# Gallus gallus G-patch domain-containing protein (RBM6)

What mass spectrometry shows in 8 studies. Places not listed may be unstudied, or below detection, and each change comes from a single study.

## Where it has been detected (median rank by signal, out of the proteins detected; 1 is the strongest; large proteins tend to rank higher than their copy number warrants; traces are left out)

bursa of Fabricius (Gallus gallus with Reticuloendotheliosis virus)	no. 640 of 5600 (1 study)
chondrogenic micromass culture	no. 1500 of 5900 (1 study)
midbrain	no. 2100 of 5800 (1 study)
DT40 cells	no. 2000 of 5100 (2 studies, 1500 to 2500)
brain	no. 3300 of 6300 (1 study)

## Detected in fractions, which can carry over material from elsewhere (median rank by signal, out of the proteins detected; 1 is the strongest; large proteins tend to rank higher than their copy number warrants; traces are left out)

DT40 cells, chromatin	no. 390 of 4200 (1 study)

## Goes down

day 15 vs day 1 of chondrogenic culture, in chondrogenic micromass cultures from chicken embryonic limb bud chondroprogenitor cells: 3.1-fold (n=3)
day 6 vs day 1 of chondrogenic culture, in chondrogenic micromass cultures from chicken embryonic limb bud chondroprogenitor cells: 2.4-fold (n=3)

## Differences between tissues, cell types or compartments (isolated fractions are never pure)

migrasomes (collagen) vs cell body, in Gallus gallus embryo cells: 2.6-fold lower (n=3)
migrasomes (trypsin) vs cell body, in Gallus gallus embryo cells: 2.5-fold lower (n=2)

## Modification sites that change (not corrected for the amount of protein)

S1088 phosphorylation (A0A3Q2U5X7): cold storage at 16 °C for 1 day vs fresh, in chicken embryos (blastoderm): 1.4-fold lower (n=3)
S1088 phosphorylation (A0A3Q2U5X7): diapause (cold storage at 16 °C for about a week) vs fresh, in chicken embryos (blastoderm): 1.3-fold lower (n=3)
S1088 phosphorylation (A0A3Q2U5X7): 4 h incubation at 37.8 °C vs diapause, in chicken embryos (blastoderm): 2.1-fold higher (n=3)